Serine/threonine-protein kinase PAK 5 (Pak5) in Rattus norvegicus

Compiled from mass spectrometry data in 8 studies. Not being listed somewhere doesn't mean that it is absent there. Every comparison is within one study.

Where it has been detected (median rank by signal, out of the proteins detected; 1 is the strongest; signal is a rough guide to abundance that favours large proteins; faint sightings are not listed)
  frontal cortex; no. 2000 of 6700 (1 study)
  cortical neurons; no. 2400 of 4700 (1 study)
  lateral septum; no. 2200 of 3800 (1 study)
  hippocampus; no. 3700 of 8000 (3 studies, 2700 to 3700)
  cerebral cortex; no. 2600 of 3900 (1 study)

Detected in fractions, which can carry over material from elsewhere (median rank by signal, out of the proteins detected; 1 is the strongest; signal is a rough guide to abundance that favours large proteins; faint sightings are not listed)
  frontal cortex, synaptosomes; no. 1900 of 6700 (1 study)

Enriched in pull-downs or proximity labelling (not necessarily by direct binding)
  GST-14-3-3 epsilon pull-downs from cortical neuron lysate of embryonic rats | wild-type 14-3-3 pull-down vs K49E mutant 14-3-3 pull-down, both with vehicle | 12x (n=3)